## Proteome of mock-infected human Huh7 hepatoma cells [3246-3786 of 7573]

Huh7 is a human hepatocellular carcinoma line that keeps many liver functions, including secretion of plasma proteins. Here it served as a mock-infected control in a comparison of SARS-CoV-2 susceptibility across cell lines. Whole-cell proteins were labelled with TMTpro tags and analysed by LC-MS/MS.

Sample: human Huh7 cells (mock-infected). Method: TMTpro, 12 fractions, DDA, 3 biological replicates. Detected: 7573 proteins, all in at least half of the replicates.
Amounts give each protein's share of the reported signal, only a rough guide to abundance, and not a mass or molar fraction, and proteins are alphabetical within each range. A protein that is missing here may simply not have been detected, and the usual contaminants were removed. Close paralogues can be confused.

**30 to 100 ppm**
ARL3; ATG3; ATP5MK; BROX; C9orf78; CCDC137; CCNK; CDKAL1; DHX57; DICER1; DPYSL3; EDEM3; ELOA; EPS8; EXOG.
FLRT3; FMC1; FOXK2; GDI1; GET4; GHDC; GTPBP3; HAUS6; HMGN3; IREB2; IRF2BP1; JAK1; KNTC1; MAP2K3; MED16.
MFN1; MT-ND5; MYO9B; NIPSNAP3A; NOA1; NRAS; NT5C2; OGFOD1; PCF11; PLBD1; PPCS; PRKAA1; PURB; REXO2; SMC5.
STRN; TCF25; TLE3; TMEM120A; TMEM161A; TPST1; TRIP6; TTN; UQCRH; USP19; VRK2; XPO6; ZC3H8; ZHX2.

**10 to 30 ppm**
ABHD14B; ABRAXAS2; ACOT8; ADAM17; ADGRG6; AGPAT5; AGRN; AGTRAP; AKAP17A; ALG10; ALG6.
ALG8; ANAPC2; ANK3; ANKRD46; ANKRD52; ANXA1; ANXA3; AP1S1; APLP2; APOL2; ARHGAP17.
ARHGAP35; ARHGEF1; ARHGEF7; ARID3B; ARIH2; ARL2; ARMC10; ARMC8; ARMH3; ASF1B; ASPSCR1.
ATPAF2; B2M; B3GAT3; B4GALT1; BABAM1; BAG4; BCOR; BCR; BDH2; BET1L; BICD2.
BIN1; BMI1; BORCS6; BRD3; BTF3L4; C17orf75; C1orf198; C2CD5; CAPN2; CASP8; CBLL1.
CC2D1A; CCDC134; CCDC59; CCDC88A; CCDC93; CCNB2; CCPG1; CCZ1B; CD47; CD59; CD81.
CDC123; CDC16; CDC34; CDCA2; CDIPT; CDK13; CDK5RAP1; CDK5RAP2; CDK7; CEBPA; CECR2.
CERS4; CERS6; CFAP298; CFDP1; CFI; CHCHD1; CHD3; CHEK2; CHMP2A; CHMP4A; CKS1B.
CLDND1; CLN3; CLN5; CLP1; CLSPN; CMC1; CNOT10; CNOT11; CNOT9; COCH; COL5A2.
CORO2A; COX7A2; CSRP2; CTPS2; CTSV; DAGLB; DAXX; DGUOK; DHRS3; DNAAF10; DNMT3A.
DNTTIP1; DTD1; DUS2; DUSP9; ECD; ECHDC3; EFL1; ELOVL5; ELP6; EMC2; EMC3.
EPB41L3; EPC1; EPN1; ERBB2; ERBB3; ERGIC2; ESCO1; ESPL1; ETHE1; EXOC5; EXOC6.
EXOSC4; EZH2; FAM177A1; FAM91A1; FAM98A; FBLIM1; FHL1; FKBP14; FLVCR1; FOXK1; FRK.
GABPA; GALM; GCC1; GCHFR; GCLC; GDPD1; GEMIN2; GINS1; GINS4; GIT1; GLE1.
GM2A; GMPR2; GNPNAT1; GOLGA7; GPATCH8; GPD1L; GRIPAP1; GRK6; GSK3A; GSTM2; GTF2B.
GTF2E2; GYG1; GYS1; H2AC21; H2BC12; HEATR5A; HEATR5B; HEBP2; HELZ; HIRIP3; HMCES.
HMMR; HOOK3; HPCAL1; HPF1; HTRA2; IBA57; IL1RAP; INTS2; INTS5; INTS6; INTS7.
INTS9; IPO8; ISOC2; ISYNA1; ITGA2; ITPRID2; ITSN1; JAGN1; KAT6A; KIAA0319L; KIAA1671.
KLC4; KNSTRN; LAMA5; LAMTOR4; LANCL2; LARP7; LGALS3BP; LMAN2L; LMBRD1; LRRC41; LRRC8A.
LRRFIP2; LSM14A; LSM3; LUC7L; LYN; LYPLAL1; LYRM7; MACROD1; MALSU1; MAP3K7; MAU2.
MBOAT7; MCM10; MCM3AP; MECR; MED17; MED24; MEN1; MEP1A; MEPCE; MEX3A; MGAT2.
MID1IP1; MIEF1; MIS18A; MKLN1; MKRN2; MMGT1; MMP15; MNAT1; MOB1B; MPC1; MPG.
MRPL42; MRPL43; MRPL51; MRPS24; MSTO1; MTG1; MTG2; MTHFS; MUL1; MYEF2; MYO1E.
MYOF; NACC1; NDE1; NDUFAF7; NDUFB7; NECAP2; NHLRC3; NKTR; NME4; NOL12; NRM.
NSD1; NSMCE3; NSUN5; NUDCD2; NUMB; NXN; OBSL1; OPA3; OPTN; OSBPL3; OTULIN.
PAFAH1B2; PALS1; PAPSS2; PARP2; PBDC1; PCCB; PCNT; PDCD10; PDCD4; PDPK1; PEF1.
PELO; PEX3; PI4K2B; PINX1; PIP4P1; PISD; PKP4; PLA2G12B; PLS1; PML; PNPLA6.
POLD2; POP7; PPIP5K2; PPM1A; PPM1B; PPM1F; PPP2CA; PPP3CA; PPP4R1; PPP4R2; PPP4R3A.
PRCP; PRPF38A; PSMG1; PTK2; PTK7; PTPA; PTPRK; PUM2; PUS10; PWWP2A; PXMP2.
PXMP4; QRICH1; RAB11B; RAB24; RAB32; RAB3B; RAB3D; RABGAP1; RABGGTA; RABGGTB; RABL6.
RAD51AP1; RAF1; RANBP3; RANBP9; RBM4; RBM47; RBM5; RBMX2; REPIN1; RFT1; RICTOR.
RMDN1; RNF114; RPAP1; RPIA; RPL22L1; RPL26L1; RPP38; RPP40; RPRD1A; RPS19BP1; RPS29.
RRAS2; RRP36; RTCA; RUSF1; S100A11; SAAL1; SACS; SARAF; SCO2; SEC24B; SENP3.
SEPTIN10; SERPINB6; SETD3; SETD7; SFSWAP; SFT2D2; SHCBP1; SIRPA; SIRT1; SLAIN2; SLC12A7.
SLC16A7; SLC19A3; SLC20A1; SLC20A2; SLC25A32; SLC27A2; SLC35F6; SLC38A10; SLC4A7; SLU7; SMC6.
SMG1; SNAP29; SNIP1; SNX9; SORBS3; SPAG7; SPAST; SPDL1; SPG21; SPIN1; SPPL2A.
SREK1; SSU72; STAM; STRIP1; STXBP2; STXBP4; SUN2; SUOX; SURF1; SWAP70; SYVN1.
SZRD1; TAF6; TAOK1; TARBP2; TBC1D5; TDP2; TENT4B; TERF2; TFB2M; TGFBI; THEM4.
THEM6; THUMPD3; TIMELESS; TK1; TMEM11; TMEM160; TMEM237; TMEM259; TMEM263; TMEM41A; TMEM63A.
TOP3A; TOR1A; TRMT112; TRMT5; TSPAN3; TSPAN4; TSPO; TTC4; TTK; TUBB2B; TUBB3.
TWF2; TYW1; UBAC2; UBE2A; UBE2Q1; UBE2Z; UBL5; UBXN8; UPF2; UQCC1; USP15.
USP47; USP48; VAC14; VAV2; VKORC1; VPS13C; VPS18; VPS33A; VPS51; VPS53; VTI1A.
WASF2; WWC2; XRN1; XXYLT1; YEATS4; YIPF4; ZC3H7A; ZC3HAV1L; ZDHHC17; ZFC3H1; ZFPL1.
ZFYVE16; ZNF106; ZNF444; ZNF48; ZNF598; ZNF644; ZNF768; ZNHIT6; ZRANB2.